Staphylococcus aureus SAUSA300_2529 (PhnB-like domain-containing protein)

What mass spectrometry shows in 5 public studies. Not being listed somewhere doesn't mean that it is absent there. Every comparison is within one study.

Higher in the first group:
• Stk1 (pknB) disruption vs control sdrE disruption [Staphylococcus aureus USA300 JE2 transposon mutants grown overnight in Todd Hewitt broth]: 1.8× (n=4)
• 6 µM L15 (5 h) vs DMSO [Staphylococcus aureus USA300 Lac (JE2) cells]: 1.8× (n=4)
• 16 h vs 3 h of growth [cells of Staphylococcus aureus USA300 LAC grown in TSB]: 1.8× (n=4)
• 6 h vs 3 h of growth [secreted proteins from Staphylococcus aureus USA300 LAC cultures grown in TSB]: 1.7× (n=4)

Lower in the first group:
• 500 µM 2,2-dipyridyl (6 h) vs untreated [Staphylococcus aureus USA300 LAC wild-type cells grown in TSB]: 2.4× (n=3)
• growth in milk vs growth on bovine serum [Staphylococcus aureus JE2 (MRSA) cultures grown on agar]: 7.4× (n=5)

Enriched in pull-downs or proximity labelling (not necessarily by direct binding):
• 3 µM L15 probe vs DMSO [Staphylococcus aureus USA300 Lac (JE2) cells, UV-irradiated, biotin-clicked and streptavidin-enriched]: 10× (n=4)
• 6 µM L15 probe vs DMSO [Staphylococcus aureus USA300 Lac (JE2) cells, UV-irradiated, biotin-clicked and streptavidin-enriched]: 15× (n=4)